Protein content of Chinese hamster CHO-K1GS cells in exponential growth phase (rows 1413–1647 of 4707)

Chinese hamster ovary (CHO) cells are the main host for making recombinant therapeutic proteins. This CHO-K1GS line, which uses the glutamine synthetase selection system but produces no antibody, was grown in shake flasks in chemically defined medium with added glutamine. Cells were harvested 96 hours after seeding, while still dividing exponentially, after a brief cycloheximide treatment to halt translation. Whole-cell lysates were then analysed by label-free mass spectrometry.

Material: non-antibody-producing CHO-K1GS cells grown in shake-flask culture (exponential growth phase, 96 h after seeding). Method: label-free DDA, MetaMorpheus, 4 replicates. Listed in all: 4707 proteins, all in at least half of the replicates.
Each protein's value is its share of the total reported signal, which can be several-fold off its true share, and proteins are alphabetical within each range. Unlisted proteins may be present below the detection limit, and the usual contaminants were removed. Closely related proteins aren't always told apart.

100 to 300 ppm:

| gene | accession | name |
| --- | --- | --- |
| Acox3 | G3GWB9 | Acyl-coenzyme A oxidase |
| Akap8 | G3HM63 | A-kinase anchor protein 8 |
| Ap1g1 | G3HAG8 | AP-1 complex subunit gamma |
| Ap3d1 | G3HFA8 | AP-3 complex subunit delta-1 |
| Arhgap1 | G3GYJ1 | Rho GTPase-activating protein 1 |
| Atp6v0d1 | G3HZM3 | V-type proton ATPase subunit |
| Bola3 | G3I4A5 | BolA family member 3 |
| Cant1 | G3H3E3 | Calcium activated nucleotidase 1 |
| Cav1 | G3H9I8 | Caveolin |
| Cdc40 | G3GXM5 | Cell division cycle 40 |
| Cdk5rap3 | G3H5U0 | CDK5 regulatory subunit-associated protein 3 |
| Cpsf3 | G3IHI0 | Cleavage and polyadenylation specificity factor subunit 3 |
| D2hgdh | G3H4W2 | D-2-hydroxyglutarate dehydrogenase, mitochondrial |
| Dcakd | G3HLM0 | Dephospho-CoA kinase domain-containing protein |
| Dhrs1 | G3HDD0 | Dehydrogenase/reductase 1 |
| DHX29 | G3HHX8 | ATP-dependent RNA helicase DHX29 |
| Dhx38 | G3HAH5 | RNA helicase |
| Dnajb12 | G3HJ29 | DnaJ heat shock protein family (Hsp40) member B12 |
| Dnpep | G3I620 | Aspartyl aminopeptidase |
| Dpp3 | G3I2H0 | Dipeptidyl peptidase 3 |
| Ebp | G3HNE2 | cholestenol Delta-isomerase |
| Eif5a | G3GY95 | Eukaryotic translation initiation factor 5A |
| Eogt | G3GS65 | EGF domain-specific O-linked N-acetylglucosamine transferase |
| Ergic3 | G3HAQ9 | Endoplasmic reticulum-Golgi intermediate compartment protein |
| Fat1 | G3HVZ2 | FAT atypical cadherin 1 |
| Fau | G3IJ16 | FAU ubiquitin like and ribosomal protein S30 fusion |
| Gng12 | G3I7T9 | Guanine nucleotide-binding protein subunit gamma |
| Gpkow | G3HNC0 | G-patch domain and KOW motifs-containing protein |
| Gramd4 | G3I823 | GRAM domain-containing protein 4 |
| Grb2 | G3GTE4 | Growth factor receptor-bound protein 2 |
| Gtf3c4 | G3IFQ2 | General transcription factor 3C polypeptide 4 |
| H671_3g10081 | G3I4K9 | RNA binding motif protein 4 |
| H671_4g12064 | G3I664 | Procollagen C-endopeptidase enhancer 1 |
| H671_5g15038 | G3HF68 | Cold-inducible RNA-binding protein |
| H671_6g15793 | G3IH35 | Plasminogen activator inhibitor 1 RNA-binding protein |
| Hibch | G3IHA0 | 3-hydroxyisobutyryl-CoA hydrolase |
| I79_000133 | G3GRI6 | Myosin-Va |
| I79_000648 | G3GSN1 | Oxysterol-binding protein |
| I79_000715 | G3GSU4 | Peptidyl-cysteine S-nitrosylase GAPDH |
| I79_000930 | G3GTF0 | Nuclear pore complex protein Nup85 |
| I79_000944 | G3GTG0 | Large ribosomal subunit protein mL62 |
| I79_000951 | G3GTG7 | NADPH:adrenodoxin oxidoreductase, mitochondrial |
| I79_001002 | G3GTL7 | 39S ribosomal protein L37, mitochondrial |
| I79_001052 | G3GTR4 | U3 small nucleolar RNA-associated protein 6-like |
| I79_001087 | G3GTU8 | Notchless protein-like 1 |
| I79_001115 | G3GTX5 | Amyloid-like protein 2 |
| I79_001159 | G3GU12 | A-kinase anchor protein 12 |
| I79_001268 | G3GUB4 | Histone acetyltransferase type B catalytic subunit |
| I79_001282 | G3GUC8 | Obg-like ATPase 1 |
| I79_001560 | G3GV30 | Echinoderm microtubule-associated protein-like 4 |
| I79_002147 | G3GWM0 | Eukaryotic peptide chain release factor GTP-binding subunit |
| I79_002298 | G3GX12 | Tetratricopeptide repeat protein 13 |
| I79_002615 | G3GXW9 | Deoxynucleoside triphosphate triphosphohydrolase SAMHD1 |
| I79_002787 | G3GYB0 | Proline-, glutamic acid- and leucine-rich protein 1 |
| I79_003042 | G3GYZ1 | CD44 antigen |
| I79_003077 | G3GZ26 | LYR motif-containing protein 4 |
| I79_003148 | G3GZ66 | Transmembrane protein 209 |
| I79_003259 | G3GZF9 | WD repeat-containing protein 82 |
| I79_003445 | G3GZZ7 | DNA-directed RNA polymerase subunit beta |
| I79_003456 | G3H008 | Anaphase-promoting complex subunit 1 |
| I79_003557 | G3H0A3 | Double-strand-break repair protein rad21-like |
| I79_003714 | G3H0Q0 | 40S ribosomal protein S6 |
| I79_003809 | G3H0Y9 | EH domain-containing protein 4 |
| I79_004040 | G3H1N0 | Synaptojanin-2-binding protein |
| I79_004200 | G3H201 | Replication factor A protein 2 |
| I79_004438 | G3H2M2 | U3 small nucleolar RNA-associated protein 25 homolog |
| I79_004461 | G3H2P3 | Beta-galactosidase |
| I79_004464 | G3H2P6 | Dynein light intermediate chain |
| I79_004688 | G3H375 | Eukaryotic translation initiation factor 5 |
| I79_004708 | G3H393 | Inverted formin-2 |
| I79_004995 | G3H402 | Tensin-1 |
| I79_005039 | G3H444 | protein-tyrosine-phosphatase |
| I79_005059 | G3H459 | Putative cation-transporting ATPase 13A1 |
| I79_005223 | G3H4L8 | CDGSH iron-sulfur domain-containing protein 2 |
| I79_005264 | G3H4Q7 | Ras-related protein Rab-21 |
| I79_005355 | G3H4Z1 | Nesprin-2 |
| I79_005437 | G3H565 | Prolyl 4-hydroxylase subunit alpha-2 |
| I79_005487 | G3H5A9 | Exosome complex exonuclease RRP44 |
| I79_005532 | G3H5E5 | Ras-related protein Ral-B |
| I79_005553 | G3H5H2 | Gamma-soluble NSF attachment protein |
| I79_005639 | G3H5Q3 | DNA mismatch repair protein |
| I79_006257 | G3H7C7 | Protein CIP2A |
| I79_006440 | G3H7U7 | Electron transfer flavoprotein-ubiquinone oxidoreductase |
| I79_006558 | G3H860 | Guanine nucleotide-binding protein subunit alpha-13 |
| I79_006897 | G3H935 | Tyrosine--tRNA ligase |
| I79_006990 | G3H9C3 | Nucleolar complex protein 3 homolog |
| I79_007152 | G3H9S2 | tRNA (guanine(26)-N(2))-dimethyltransferase |
| I79_007757 | G3HBC9 | U3 small nucleolar RNA-associated protein 18-like |
| I79_007819 | G3HBI9 | Leukotriene A-4 hydrolase |
| I79_007995 | G3HC45 | Secretory carrier-associated membrane protein |
| I79_008199 | G3HCI7 | Scaffold attachment factor B2 |
| I79_008352 | G3HCY4 | Nuclear factor 1 |
| I79_008533 | G3HDC9 | Pumilio domain-containing protein C14orf21-like |
| I79_008542 | G3HDD8 | Importin-4 |
| I79_008661 | G3HDR8 | Activator of basal transcription 1 |
| I79_008733 | G3HDW6 | Succinate-semialdehyde dehydrogenase |
| I79_008770 | G3HE01 | NADH dehydrogenase [ubiquinone] iron-sulfur protein 4, mitochondrial |
| I79_008800 | G3HE29 | DnaJ homolog subfamily C member 2 |
| I79_008978 | G3HEJ4 | Neogenin |
| I79_009086 | G3HET8 | Ubiquitin-conjugating enzyme E2 variant 1 |
| I79_009515 | G3HFZ6 | 1-phosphatidylinositol 4-kinase |
| I79_009573 | G3HG54 | Kin of IRRE-like protein 1 |
| I79_009637 | G3HGB3 | dolichyl-phosphate beta-glucosyltransferase |
| I79_009936 | G3HH40 | Protein MTO1 homolog, mitochondrial |
| I79_010068 | G3HHG7 | 60S ribosomal protein L37 |
| I79_010217 | G3HHV6 | Protein FAM98B |
| I79_010746 | G3HJA4 | 26S proteasome non-ATPase regulatory subunit 8 |
| I79_010838 | G3HJJ1 | ribose-5-phosphate isomerase |
| I79_011093 | G3HK75 | Putative histone-lysine N-methyltransferase NSD2 |
| I79_011130 | G3HKB0 | Peptidyl-prolyl cis-trans isomerase |
| I79_011171 | G3HKF1 | Alpha-methylacyl-CoA racemase |
| I79_011227 | G3HKJ9 | WD repeat-containing protein 36 |
| I79_011313 | G3HKT3 | Heterogeneous nuclear ribonucleoprotein F |
| I79_011888 | G3HMD2 | Sulfide:quinone oxidoreductase, mitochondrial |
| I79_012098 | G3HMW9 | AFG3-like protein 2 |
| I79_012121 | G3HMZ1 | Cytospin-A |
| I79_012210 | G3HN76 | Polyadenylate-binding protein 4 |
| I79_012243 | G3HNA6 | LIM domain only protein 7 |
| I79_012425 | G3HNT1 | Ryanodine receptor 2 |
| I79_012584 | G3HP78 | Neurogenic locus notch-like protein 2 |
| I79_012882 | G3HPZ5 | Macrophage-capping protein |
| I79_012884 | G3HPZ6 | ELMO domain-containing protein 3 |
| I79_013158 | G3HQQ3 | Putative pre-mRNA-splicing factor ATP-dependent RNA helicase DHX16 |
| I79_013181 | G3HQS5 | Bromodomain-containing protein 2 |
| I79_013589 | G3HRW5 | G2/mitotic-specific cyclin-B1 |
| I79_014394 | G3HTZ1 | Myelin protein P0 |
| I79_014563 | G3HUF3 | Iron-sulfur clusters transporter ABCB7, mitochondrial |
| I79_014742 | G3HUX2 | protein disulfide-isomerase |
| I79_014862 | G3HV83 | Prefoldin subunit 3 |
| I79_014897 | G3HVB6 | Clustered mitochondria protein homolog |
| I79_015119 | G3HVX5 | Insulin-like growth factor 2 mRNA-binding protein 3 |
| I79_015153 | G3HW06 | Adenylosuccinate lyase |
| I79_015272 | G3HWB8 | Superoxide dismutase |
| I79_015379 | G3HWJ6 | Poly(U)-binding-splicing factor PUF60 |
| I79_015398 | G3HWN7 | Phosphoinositide phospholipase C |
| I79_015441 | G3HWS9 | Phosphatidylinositol-3-phosphatase SAC1 |
| I79_015831 | G3HXR8 | Phosphatidylinositol-binding clathrin assembly protein |
| I79_016037 | G3HYB3 | Rab11 family-interacting protein 5 |
| I79_016049 | G3HYC4 | Serine palmitoyltransferase 1 |
| I79_016370 | G3HZ74 | Glutaredoxin-related protein 5 |
| I79_016388 | G3HZ92 | NADH dehydrogenase [ubiquinone] 1 beta subcomplex subunit 8, mitochondrial |
| I79_016449 | G3HZE8 | U6 snRNA-associated Sm-like protein LSm2 |
| I79_016688 | G3I016 | RNA-binding protein NOB1 |
| I79_017076 | G3I131 | BRI3-binding protein |
| I79_017147 | G3I196 | Large ribosomal subunit protein eL14 |
| I79_017234 | G3I1H7 | Cleavage and polyadenylation specificity factor subunit 2 |
| I79_017381 | G3I1W1 | Synapse-associated protein 1 |
| I79_017658 | G3I2M0 | Sulfatase-modifying factor 2 |
| I79_017689 | G3I2P6 | DnaJ-like subfamily C member 9 |
| I79_017718 | G3I2S4 | 3,2-trans-enoyl-CoA isomerase, mitochondrial |
| I79_017758 | G3I2W3 | Lipase maturation factor |
| I79_018099 | G3I3T1 | Beta-soluble NSF attachment protein |
| I79_018174 | G3I403 | Serine/threonine-protein phosphatase PP1-alpha catalytic subunit |
| I79_018305 | G3I4C8 | 60S ribosomal protein L18 |
| I79_018372 | G3I4J2 | Kinesin-like protein |
| I79_018973 | G3I661 | Leucine-rich repeat and calponin-likey domain-containing protein 4 |
| I79_019099 | G3I6H5 | Fermitin family-like 2 |
| I79_019368 | G3I783 | Heterogeneous nuclear ribonucleoprotein D-like |
| I79_019844 | G3I8H1 | Hydroxyacid-oxoacid transhydrogenase, mitochondrial |
| I79_020038 | G3I905 | E3 ubiquitin-protein ligase UBR4 |
| I79_020322 | G3I9R6 | RNA exonuclease 4 |
| I79_020398 | G3I9Y6 | long-chain-fatty-acid--CoA ligase |
| I79_021040 | G3IBL4 | Glucose-6-phosphate 1-dehydrogenase |
| I79_021170 | G3IBY4 | Plastin-3 |
| I79_021583 | G3ID21 | Lysosome membrane protein 2 |
| I79_022499 | G3IFH7 | NHP2-like protein 1 |
| I79_023000 | G3IGS4 | FK506-binding protein 3 |
| I79_023237 | G3IHE8 | Leucine-rich repeat-containing protein 47 |
| I79_023459 | G3II01 | 39S ribosomal protein L46, mitochondrial |
| I79_023949 | G3IJB6 | Protein RCC2 |
| I79_024352 | G3IKF1 | Enoyl-CoA hydratase, mitochondrial |
| I79_025070 | G3IMD1 | S-(hydroxymethyl)glutathione dehydrogenase |
| Ints3 | G3HC14 | Integrator complex subunit 3 |
| Lars2 | G3HWS5 | leucine--tRNA ligase |
| LOC100752553 | G3IAP8 | Dehydrogenase/reductase SDR family member 7 |
| LOC100762083 | G3IC63 | High mobility group protein HMG-I/HMG-Y |
| LOC100766018 | G3HMB9 | Histone H2A |
| LOC100774773 | G3HP15 | Complex III subunit 9 |
| LOC103161510 | G3HQR7 | 60S ribosomal protein L18a |
| Lsm6 | G3H9H3 | LSM6 homolog, U6 small nuclear RNA and mRNA degradation associated |
| Man1a2 | G3H910 | alpha-1,2-Mannosidase |
| Mbnl1 | G3HL93 | Muscleblind like splicing regulator 1 |
| Mdc1 | G3HQP9 | Mediator of DNA damage checkpoint protein 1 |
| Mfap1 | G3H0T7 | Microfibrillar-associated protein 1 |
| Mrpl11 | G3I2H2 | Large ribosomal subunit protein uL11m |
| Mrpl17 | G3IDE2 | Large ribosomal subunit protein bL17m |
| Mrpl4 | G3H6D5 | Large ribosomal subunit protein uL4m |
| Mtif2 | G3HJS7 | Translation initiation factor IF-2, mitochondrial |
| Naga | G3I0F7 | Alpha-galactosidase |
| Ncoa5 | G3H8U6 | Nuclear receptor coactivator 5 |
| Ndufa6 | G3I0F4 | NADH dehydrogenase [ubiquinone] 1 alpha subcomplex subunit 6 |
| Ndufaf1 | G3H103 | Complex I intermediate-associated protein 30, mitochondrial |
| Ndufb3 | G3HUK4 | NADH dehydrogenase [ubiquinone] 1 beta subcomplex subunit 3 |
| Ndufc2 | G3I5D2 | NADH dehydrogenase [ubiquinone] 1 subunit C2 |
| Nsun4 | G3GYM9 | 5-methylcytosine rRNA methyltransferase NSUN4 |
| Nup37 | G3H675 | Nucleoporin 37 |
| Nup62 | G3I722 | Nuclear pore glycoprotein p62 |
| Osbpl3 | G3H2K3 | Oxysterol-binding protein |
| Poglut2 | G3IDW3 | KDEL motif-containing protein 1 |
| Polr2c | G3I3K9 | DNA-directed RNA polymerase II subunit RPB3 |
| Ppie | G3HN81 | Peptidyl-prolyl cis-trans isomerase E |
| Ppox | G3HU16 | Protoporphyrinogen oxidase |
| Ppp1r18 | G3HQQ2 | Phostensin |
| Ppp1r8 | G3H203 | Nuclear inhibitor of protein phosphatase 1 |
| Preb | G3GXS8 | Prolactin regulatory element-binding protein |
| Psmd9 | G3H256 | 26S proteasome non-ATPase regulatory subunit 9 |
| Psme3 | G3HLZ2 | Proteasome activator complex subunit 3 |
| Qrsl1 | G3GXJ1 | Glutamyl-tRNA(Gln) amidotransferase subunit A, mitochondrial |
| Rfc4 | G3HYG1 | Replication factor C subunit 4 |
| Rnh1 | G3I3F3 | Ribonuclease inhibitor |
| Rpa3 | G3HJH9 | Replication protein A 14 kDa subunit |
| Rpp30 | G3H3V1 | Ribonuclease P protein subunit like protein |
| SARS1 | P26636 | Serine--tRNA ligase, cytoplasmic |
| Sdad1 | G3ID18 | Protein SDA1 |
| Serpinb1 | G3GWX6 | Leukocyte elastase inhibitor |
| Slc7a1 | G3GWG7 | High affinity cationic amino acid transporter 1 |
| Smndc1 | G3ICI5 | Survival of motor neuron-related-splicing factor 30 |
| Snrpb2 | G3HY27 | U2 small nuclear ribonucleoprotein B |
| Snrpe | G3HQB7 | Small nuclear ribonucleoprotein E |
| Sord | G3H0S4 | Sorbitol dehydrogenase |
| Stxbp3 | G3IK27 | Syntaxin-binding protein 3 |
| Tamm41 | G3HVG5 | Phosphatidate cytidylyltransferase, mitochondrial |
| Tars1 | G3HIQ0 | threonine--tRNA ligase |
| Tcirg1 | G3I3X8 | V-type proton ATPase subunit a |
| Thoc6 | G3I021 | Putative THO complex subunit 6 like protein |
| Tial1 | G3ICB9 | Nucleolysin TIAR |
| Timm17b | G3HNC9 | Mitochondrial import inner membrane translocase subunit TIM17 |
| Tnpo3 | G3GZ54 | Transportin-3 |
| Tom1 | G3IAI7 | Target of Myb protein 1 |
| Tubb4a | G3HCL2 | Tubulin beta chain |
| Ube2k | G3IBF7 | E2 ubiquitin-conjugating enzyme |
| Ubxn4 | G3GZQ8 | UBX domain-containing protein 4 |
| Vps26b | G3GTV9 | VPS26, retromer complex component B |
| Zc3h18 | G3GRU2 | Zinc finger CCCH domain-containing protein 18 |
| Znf593 | G3I3E0 | Zinc finger protein 593 |